XP_003121981.4 (phosphoglucomutase-like protein 5) in Sus scrofa

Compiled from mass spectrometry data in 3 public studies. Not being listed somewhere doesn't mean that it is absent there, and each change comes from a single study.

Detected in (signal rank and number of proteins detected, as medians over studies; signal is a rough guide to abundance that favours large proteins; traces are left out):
* heart; rank 400 of 1300 (2 studies, 340 to 450)
* skeletal muscle (thigh); rank 740 of 1700 (1 study)
* skeletal muscle (upper arm); rank 740 of 1600 (1 study)
* skeletal muscle; rank 780 of 1800 (2 studies, 700 to 860)

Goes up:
* differentiated vs proliferating, DMD — satellite cells isolated from skeletal muscle of 3-day-old pigs and expanded in culture — 1.6-fold (n=4)